Title: Culture-medium proteins of human HepaRG cells: 1 µM tebufenpyrad vs DMSO for 24 h

Tebufenpyrad is an acaricide and insecticide that inhibits mitochondrial complex I. Differentiated human HepaRG liver cells were given fresh medium with 1 µM tebufenpyrad or with the 1% DMSO solvent alone. The proteins the cells had released into the medium after 24 h were compared.

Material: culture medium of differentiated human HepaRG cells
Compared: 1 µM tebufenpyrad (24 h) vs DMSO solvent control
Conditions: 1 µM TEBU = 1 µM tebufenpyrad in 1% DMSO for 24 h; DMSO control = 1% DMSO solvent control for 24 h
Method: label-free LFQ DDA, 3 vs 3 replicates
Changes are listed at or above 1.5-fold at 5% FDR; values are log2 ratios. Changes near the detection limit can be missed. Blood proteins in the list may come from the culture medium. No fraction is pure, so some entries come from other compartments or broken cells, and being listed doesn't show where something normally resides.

Of 257 proteins tested, 2 were higher and 3 lower in “1 µM TEBU” than in “DMSO control”.

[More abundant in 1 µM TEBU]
SERPINE1: +1.3; GDF15: +1.1.

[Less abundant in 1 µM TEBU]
LRG1: -1.7; CP: -1.6; SERPINA3: -0.7.

GDF15 is higher with the drug. It is a stress-induced cytokine that is often raised when mitochondria are impaired. Plasminogen activator inhibitor 1 is also higher, while the liver acute-phase proteins LRG1, ceruloplasmin and alpha-1-antichymotrypsin are lower.